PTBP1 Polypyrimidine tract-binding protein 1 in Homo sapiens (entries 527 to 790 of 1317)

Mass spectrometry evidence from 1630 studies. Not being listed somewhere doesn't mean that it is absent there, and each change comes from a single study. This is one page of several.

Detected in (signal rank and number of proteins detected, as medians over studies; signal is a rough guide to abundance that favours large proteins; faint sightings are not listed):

C3A cells	#300 of 3400 (1 study)
A549-hACE2 cells (Homo sapiens with Severe acute respiratory syndrome coronavirus 2)	#420 of 6700 (1 study)
A549-hACE2 cells	#420 of 6700 (1 study)
retinal pigment epithelium	#440 of 7100 (1 study)
hepatic stellate cells	#420 of 6400 (1 study)
Flp-In T-REx 293 cells	#480 of 8300 (1 study)
NIH:OVCAR-3 cells	#370 of 4900 (1 study)
urothelial cells (Homo sapiens with BK polyomavirus)	#460 of 7500 (1 study)
jejunal enterocytes	#420 of 6200 (1 study)
breast tumor	#300 of 3200 (9 studies, middle half 190 to 420)
MO3.13 cells	#230 of 1800 (4 studies, 140 to 260)
Burkitt lymphoma tumor	#380 of 4900 (1 study)
ovary	#320 of 3600 (2 studies, 260 to 390)
SUIT-2.028 cells	#230 of 1700 (1 study)
endothelial cells	#280 of 2700 (2 studies, 230 to 330)
OMM2.5 cells	#320 of 3400 (1 study)
glioblastoma	#320 of 3400 (8 studies, middle half 220 to 400)
HEK293T cells (Homo sapiens with Human immunodeficiency virus 1)	#150 of 800 (1 study)
MDA-MB-436 cells	#220 of 1600 (1 study)
brain organoids (Homo sapiens with Oropouche virus)	#400 of 5200 (1 study)
dermal microvascular endothelial cells	#450 of 6700 (2 studies, 200 to 700)
meibomian gland carcinoma cells	#340 of 3800 (1 study)
pancreatic tumor	#400 of 5100 (4 studies, 110 to 520)
brain	#420 of 5700 (2 studies, 270 to 570)
VL-17A cells	#440 of 6100 (1 study)
SiHa cells	#220 of 1400 (1 study)
SCC61 cells	#330 of 3300 (1 study)
HCA2 fibroblasts	#250 of 2000 (1 study)
SU-DIPGXIII cells	#290 of 2600 (1 study)
NCI-H292 cells	#260 of 2000 (1 study)
OKF6/TERT1 cells	#370 of 4100 (1 study)
menstrual blood-derived mesenchymal stem cells	#200 of 1300 (1 study)
RPMI-8226 cells	#400 of 4900 (3 studies, 280 to 410)
intrahepatic cholangiocarcinoma cell lines	#300 of 2700 (1 study)
bone marrow mesenchymal stem cells	#360 of 4000 (3 studies, 270 to 1200)
dermal fibroblasts	#420 of 5300 (10 studies, middle half 360 to 500)
honeycomb cyst airway	#350 of 3500 (1 study)
SNU-387 cells	#470 of 6300 (2 studies, 380 to 560)
brown adipocytes	#320 of 3100 (1 study)
pericytes (Homo sapiens with Severe acute respiratory syndrome coronavirus 2)	#480 of 6500 (1 study)
mammary gland	#180 of 950 (1 study)
PC-3 and PC-3M cells	#300 of 2600 (1 study)
iPSC-derived skeletal muscle cells	#200 of 1200 (1 study)
pericytes (Homo sapiens with Human immunodeficiency virus 1 with Severe acute respiratory syndrome coronavirus 2)	#480 of 6500 (1 study)
pancreas	#360 of 3600 (6 studies, 230 to 1300)
HCC38 cells	#190 of 960 (1 study)
AC16 cells (Homo sapiens with Severe acute respiratory syndrome coronavirus 2)	#400 of 4400 (1 study)
pancreatic ductal adenocarcinoma xenograft (Homo sapiens with Mus musculus)	#320 of 2800 (1 study)
monocyte-derived macrophages	#380 of 3900 (10 studies, middle half 290 to 500)
astrocytes (Homo sapiens with Severe acute respiratory syndrome coronavirus 2)	#460 of 5600 (1 study)
colon	#410 of 4300 (9 studies, middle half 340 to 510)
vestibular schwannoma	#140 of 530 (1 study)
NB1 cells	#570 of 8300 (2 studies, 180 to 960)
QBI-293 cells	#520 of 7000 (1 study)
renal proximal tubular epithelial cells	#550 of 7500 (1 study)
lymph node	#280 of 2000 (1 study)
LX-2 cells	#540 of 7300 (2 studies, 500 to 580)
KM12L4a cells	#480 of 5600 (1 study)
iPSC-derived astrocytes	#520 of 6800 (4 studies, 240 to 530)
white blood cells	#290 of 2100 (2 studies, 260 to 320)
gingival fibroblasts (Homo sapiens with Human alphaherpesvirus 1)	#460 of 5200 (1 study)
renal proximal tubular epithelial cells (Homo sapiens with BK polyomavirus)	#550 of 7500 (1 study)
RD cells (Homo sapiens with Enterovirus A71)	#330 of 2600 (1 study)
KMS-34 cells	#440 of 4700 (1 study)
SK-N-SH cells (Homo sapiens with Severe acute respiratory syndrome coronavirus 2)	#440 of 4600 (1 study)
prostate tumor xenograft	#250 of 1500 (1 study)
maternal-fetal contact region	#220 of 1200 (1 study)
cholangiocytes	#560 of 7500 (1 study)
embryoid bodies	#550 of 7200 (1 study)
WI-38 cells	#330 of 2500 (1 study)
medial ganglionic eminence	#180 of 760 (1 study)
mammary xenograft tumor (Homo sapiens with Mus musculus)	#600 of 8100 (1 study)
HFF cells infected with parasites (Toxoplasma gondii with Homo sapiens)	#420 of 4000 (1 study)
rectal cancer	#420 of 4000 (1 study)
bone marrow mesenchymal stromal cells	#460 of 4800 (2 studies, 360 to 570)
Hs 578T cells	#500 of 5600 (2 studies, 470 to 530)
PANC-1 and stellate cell co-culture	#310 of 2200 (1 study)
monocyte-derived dendritic cells	#310 of 2100 (1 study)
high-grade glioma	#390 of 3500 (2 studies, 230 to 560)
mesenchymal stem cells	#460 of 4800 (4 studies, 290 to 770)
EA.hy926 cells	#600 of 7900 (2 studies, 290 to 900)
OVSAHO cells	#470 of 5000 (1 study)
ascending colon	#320 of 2300 (1 study)
bladder cancer cell lines	#470 of 4900 (1 study)
low-density neutrophils	#390 of 3200 (1 study)
coronary artery smooth muscle cells	#410 of 3600 (2 studies, 330 to 480)
proximal tubular epithelial cells	#540 of 6400 (1 study)
SGBS preadipocytes	#350 of 2600 (1 study)
liver metastasis	#570 of 7000 (1 study)
iPSC-derived midbrain dopaminergic neurons	#560 of 6800 (2 studies, 380 to 750)
double-positive cells	#520 of 5800 (1 study)
podocytes	#360 of 2700 (2 studies, 140 to 570)
gastric tumor tissue immune cells	#280 of 1600 (1 study)
thyroid gland	#440 of 4000 (3 studies, 170 to 520)
gingival epithelial cells	#240 of 1100 (1 study)
distal colon	#280 of 1600 (1 study)
iPSC-derived macrophages	#480 of 4500 (4 studies, 96 to 610)
KURAMOCHI cells	#510 of 5100 (1 study)
kidney cortex	#490 of 4600 (2 studies, 480 to 500)
iris	#380 of 2800 (1 study)
colon mucosa	#440 of 3700 (4 studies, 170 to 690)
medulla-derived Silk-Ovarioids	#180 of 580 (1 study)
proximal colon	#290 of 1600 (1 study)
tumor	#580 of 6200 (1 study)
abdominal aorta	#180 of 600 (1 study)
astrocytes	#460 of 4000 (3 studies, 400 to 860)
SK-BR-3 cells	#550 of 5600 (3 studies, 210 to 570)
SiHa cells (Homo sapiens with Human papillomavirus type 16)	#460 of 3900 (1 study)
intermediate monocytes	#480 of 4100 (1 study)
3D intestinal model	#240 of 1100 (1 study)
choroid plexus organoids	#600 of 6300 (1 study)
LN-18 cells	#360 of 2300 (1 study)
esophagus	#400 of 2800 (6 studies, 180 to 1100)
glioblastoma tumor	#420 of 3100 (1 study)
synovial fibroblasts	#480 of 4100 (2 studies, 410 to 550)
urinary bladder	#420 of 3100 (2 studies, 360 to 470)
exocrine pancreas parenchyma	#380 of 2500 (1 study)
3D intestinal model (Homo sapiens with Entamoeba histolytica)	#270 of 1200 (1 study)
HCT-15 cells	#590 of 5900 (2 studies, 180 to 1000)
adrenal gland	#610 of 6300 (3 studies, 200 to 840)
stem cell-derived cerebral organoids	#580 of 5600 (1 study)
valve interstitial cells	#680 of 7600 (1 study)
RMG-1 cells	#390 of 2500 (1 study)
metastatic pancreatic ductal adenocarcinoma tumor	#650 of 7000 (1 study)
iPSC-derived neurons	#640 of 6800 (6 studies, 61 to 1700)
alveolar type 2 epithelial cells	#400 of 2600 (1 study)
kidney	#410 of 2700 (10 studies, middle half 330 to 510)
SNU-C5 cells (Homo sapiens with Escherichia coli)	#760 of 9100 (1 study)
Huh7 cells (Homo sapiens with Dengue virus)	#340 of 1800 (1 study)
placenta	#320 of 1600 (3 studies, 310 to 370)
small intestine epithelium	#240 of 890 (1 study)
iPSC-derived microglia	#550 of 4800 (4 studies, 260 to 1200)
peripheral nerve	#170 of 450 (1 study)
skin	#430 of 2900 (13 studies, middle half 310 to 570)
UMRC-2 cells	#390 of 2400 (1 study)
midbrain organoids	#530 of 4400 (2 studies, 470 to 600)
meningioma	#260 of 1100 (3 studies, 180 to 570)
cartilage chondrocytes	#450 of 3100 (1 study)
endometrial stromal cells	#290 of 1300 (1 study)
pancreatic islets	#560 of 4700 (3 studies, 220 to 830)
endometrial organoids	#270 of 1100 (1 study)
lung airway cells	#320 of 1500 (1 study)
oral squamous cell carcinoma	#560 of 4600 (1 study)
breast lobules	#250 of 900 (1 study)
terminal ileum	#320 of 1500 (1 study)
outer foreskin	#200 of 600 (1 study)
kidney tubulointerstitium	#690 of 6800 (1 study)
colorectal adenoma	#600 of 5200 (2 studies, 520 to 690)
decidua	#360 of 1900 (1 study)
aortic smooth muscle cells	#610 of 5300 (1 study)
intracellular in epithelial cells (Pseudomonas aeruginosa with Homo sapiens)	#550 of 4200 (1 study)
3D bone model	#490 of 3300 (1 study)
small airway	#440 of 2600 (1 study)
CaOV3 cells	#610 of 5000 (1 study)
bile duct	#450 of 2800 (2 studies, 340 to 560)
lateral ganglionic eminence	#240 of 770 (1 study)
telencephalic organoids	#660 of 5900 (1 study)
OSU-CLL cells	#250 of 840 (1 study)
1BR3-hTERT cells	#750 of 7400 (1 study)
gastric tumor tissue	#340 of 1500 (1 study)
skeletal muscle organoids	#260 of 920 (1 study)
stratum corneum	#520 of 3500 (1 study)
dorsal subventricular zone	#250 of 770 (1 study)
SNU-423 cells	#730 of 6600 (1 study)
blood neutrophils	#530 of 3500 (10 studies, middle half 380 to 750)
carotid artery	#420 of 2200 (1 study)
glomerulus	#370 of 1700 (4 studies, 230 to 560)
inner foreskin	#220 of 580 (1 study)
epidermis	#410 of 2100 (4 studies, 300 to 490)
ReN-derived astrocytes	#440 of 2300 (1 study)
HK-2 cells (Homo sapiens with Severe acute respiratory syndrome coronavirus 2)	#600 of 4300 (1 study)
cortex-derived Silk-Ovarioids	#220 of 580 (1 study)
iPSC-derived cardioids	#620 of 4600 (1 study)
HMEC-1 cells	#530 of 3300 (1 study)
colon goblet cells	#750 of 6800 (1 study)
bone marrow-derived mesenchymal stromal cells	#230 of 650 (1 study)
breast	#440 of 2300 (6 studies, 140 to 1100)
Hs68 cells	#310 of 1200 (1 study)
lung	#510 of 3100 (11 studies, middle half 310 to 620)
upper respiratory tract swabs (Homo sapiens with Severe acute respiratory syndrome coronavirus 2)	#320 of 1200 (1 study)
RERF-LC-KJ cells	#530 of 3300 (1 study)
chorionic villi	#320 of 1100 (2 studies, 310 to 320)
pancreatic stellate cells	#490 of 2800 (2 studies, 140 to 850)
T2 cells	#640 of 4700 (1 study)
infrarenal aorta	#450 of 2300 (1 study)
neurons	#710 of 5800 (1 study)
sonicate fluid	#500 of 2700 (1 study)
SNU-C5 cells	#850 of 8000 (1 study)
liver	#650 of 4700 (21 studies, middle half 510 to 740)
blood serum	#350 of 1300 (1 study)
pancreatic tumor stroma	#420 of 1900 (1 study)
intestinal organoids	#340 of 1200 (2 studies, 120 to 550)
iPSC-derived retinal pigment epithelium	#860 of 7600 (1 study)
tonsil	#590 of 3600 (2 studies, 200 to 980)
Huh7 cells (Homo sapiens with Zika virus)	#420 of 1800 (1 study)
bone marrow stromal cells	#530 of 2800 (2 studies, 400 to 660)
vertebra bone marrow	#740 of 5400 (1 study)
anterior lens capsule	#740 of 5500 (1 study)
CHP-212 cells	#440 of 1900 (1 study)
lung alveoli	#420 of 1700 (1 study)
prostate	#510 of 2500 (4 studies, 300 to 640)
A549 cells (Homo sapiens with Simian adenovirus Y25 with Severe acute respiratory syndrome coronavirus 2)	#810 of 6400 (1 study)
cardiac organoids	#740 of 5200 (2 studies, 630 to 850)
testicular peritubular cells	#520 of 2600 (2 studies, 330 to 700)
thyroid	#460 of 1900 (3 studies, 340 to 750)
CHME3 cells	#640 of 3800 (1 study)
primary hepatocytes	#740 of 4900 (3 studies, 720 to 780)
MRC-5 cells (Homo sapiens with Simian adenovirus Y25 with Severe acute respiratory syndrome coronavirus 2)	#820 of 5900 (1 study)
amnion	#490 of 2100 (1 study)
testis	#810 of 5700 (1 study)
liver microtissues	#390 of 1300 (1 study)
visceral adipose tissue	#510 of 2300 (3 studies, 470 to 550)
differentiated neural progenitor cells	#820 of 5900 (1 study)
adipose tissue mast cells	#580 of 3000 (1 study)
MCF7 and T47D cells	#930 of 7400 (1 study)
exocrine pancreas	#820 of 5800 (2 studies, 630 to 1000)
mature scar	#410 of 1400 (1 study)
pelvis	#810 of 5400 (1 study)
HFFF2 cells (Homo sapiens with Human betaherpesvirus 5)	#910 of 6800 (1 study)
HFFF-TERT fibroblasts	#910 of 6900 (2 studies, 720 to 1100)
neutrophils	#600 of 2900 (5 studies, 330 to 1500)
RC-K8 cells	#980 of 7800 (1 study)
kidney tubules	#780 of 5000 (1 study)
pelvis bone marrow	#830 of 5500 (1 study)
cultured adipocytes	#870 of 6000 (1 study)
MAST109 cells	#1000 of 8700 (1 study)
Mast97 cells	#1100 of 8700 (1 study)
skin mast cells	#620 of 2900 (1 study)
muscle-tendon tissue	#620 of 3000 (1 study)
cerebellar white matter	#340 of 890 (1 study)
gingival crevicular fluid (Homo sapiens with microbial community)	#570 of 2500 (1 study)
fibroblasts (Homo sapiens with Human betaherpesvirus 5)	#960 of 6900 (1 study)
pleura	#870 of 5500 (1 study)
tumor interstitial fluid	#560 of 2200 (1 study)
THP-1 macrophages (Homo sapiens with Vaccinia virus)	#1000 of 7200 (1 study)
ileum	#700 of 3500 (1 study)
glomeruli	#470 of 1600 (3 studies, 190 to 760)
duodenum	#430 of 1300 (2 studies, 270 to 600)
amniotic fluid cells	#560 of 2200 (2 studies, 300 to 830)
differentiated neurons	#690 of 3200 (1 study)
vertebra	#920 of 5700 (1 study)
bone marrow reticulocytes	#510 of 1700 (1 study)
KCNR cells	#1100 of 8700 (1 study)
HFFF-TERT fibroblasts (Homo sapiens with Vaccinia virus)	#1000 of 6900 (2 studies, 830 to 1200)
leukocytes	#370 of 880 (1 study)
iPSC-derived neural cells	#1100 of 8300 (1 study)
mitral valve	#680 of 3000 (1 study)
cervical squamous cell carcinoma cells	#990 of 6300 (1 study)
hepatocytes	#740 of 3500 (7 studies, 280 to 1000)
iPSC-derived neuronal cells	#1100 of 7600 (1 study)
induced neurons	#960 of 5900 (5 studies, 160 to 1300)
carotid atherosclerotic plaque	#690 of 3000 (2 studies, 370 to 1000)
dermis	#630 of 2500 (2 studies, 610 to 650)
ovarian clear cell carcinoma cells	#990 of 6100 (1 study)
temporal artery	#820 of 4200 (1 study)
neuroepithelial stem cells	#730 of 3200 (1 study)
hepatocyte spheroids	#720 of 3200 (3 studies, 230 to 820)
fibroblastic foci	#580 of 2000 (2 studies, 450 to 700)
osteosarcoma cells	#1100 of 7100 (1 study)
cortical neurons	#610 of 2200 (1 study)
pancreatic stroma	#590 of 2000 (1 study)
platelets	#760 of 3300 (6 studies, 610 to 1500)
osteoblasts	#1100 of 7100 (1 study)
Huh7 cells (Homo sapiens with Poliovirus)	#580 of 1800 (1 study)